# Zea mays LOC100282567, Eukaryotic translation initiation factor 6

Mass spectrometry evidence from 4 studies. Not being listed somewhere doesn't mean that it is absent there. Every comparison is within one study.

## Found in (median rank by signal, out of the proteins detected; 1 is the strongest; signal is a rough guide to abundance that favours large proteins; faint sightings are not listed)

root [#510 of 1600 (2 studies, 400 to 620)]
root (Zea mays with Herbaspirillum seropedicae) [#420 of 1000 (1 study)]
leaf [#820 of 1200 (1 study)]

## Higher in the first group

leaves of drought-sensitive popcorn inbred line L61 (Zea mays var. everta) | water stress vs well-watered | 2.7x (n=3)